## Rattus norvegicus Slc16a7 Monocarboxylate transporter 2 [Q63344]

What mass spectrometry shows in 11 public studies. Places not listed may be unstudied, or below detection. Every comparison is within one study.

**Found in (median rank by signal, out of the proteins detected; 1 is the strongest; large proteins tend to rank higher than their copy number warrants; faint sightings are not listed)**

* kidney	#1800 of 6200 (4 studies, 1100 to 3300)
* lateral septum	#1900 of 3800 (1 study)
* medial prefrontal cortex	#2700 of 4500 (1 study)
* hippocampus	#3700 of 8000 (3 studies, 3300 to 3900)
* kidney tubules	#3300 of 5900 (1 study)
* submandibular gland	#3100 of 4700 (1 study)
* glomerulus	#4100 of 6200 (1 study)

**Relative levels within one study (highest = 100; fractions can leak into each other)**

* kidney 100, testis 31

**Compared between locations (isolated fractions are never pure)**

* lung vs kidney — Rattus norvegicus — quantified only in kidney (n=4)
* testis vs kidney — Rattus norvegicus — 2.9-fold lower (n=4)